# CELE_W07E11.1 (glutamate synthase (NADH)), Caenorhabditis elegans

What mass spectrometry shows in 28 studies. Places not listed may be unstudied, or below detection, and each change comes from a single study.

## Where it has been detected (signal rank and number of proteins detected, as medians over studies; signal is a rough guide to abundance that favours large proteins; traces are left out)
  embryo: #210 of 1900 (1 study)
  young adult: #410 of 3000 (2 studies, 300 to 520)
  whole animal: #560 of 4700 (4 studies, 140 to 630)
  whole worm: #330 of 1400 (1 study)
  whole organism: #700 of 3800 (7 studies, 490 to 1200)
  whole body: #860 of 3300 (8 studies, middle half 440 to 1300)
  L4 larva: #790 of 1700 (1 study)
  adult worm: #1100 of 2100 (1 study)
  dauer larva: #1600 of 3100 (1 study)
  gonad: #1600 of 2500 (1 study)
  larva: #1900 of 3300 (1 study)

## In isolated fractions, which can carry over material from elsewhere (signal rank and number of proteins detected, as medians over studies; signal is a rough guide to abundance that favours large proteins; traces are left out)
  whole-animal lysate, insoluble fraction: #92 of 2700 (1 study)
  whole animal, insoluble fraction: #180 of 3900 (1 study)
  whole-animal lysate, soluble fraction: #210 of 4000 (1 study)
  whole animal, polysomes: #640 of 2900 (1 study)

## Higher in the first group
  adult day 10 vs adult day 1, in single whole adult Caenorhabditis elegans worms: 1.7× (n=10)
  adult day 5 vs adult day 1, in single whole adult Caenorhabditis elegans worms: 2.5× (n=11)

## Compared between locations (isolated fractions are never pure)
  gonad vs intestine, tissue pooled from five worms, in Caenorhabditis elegans: 13× higher (n=4)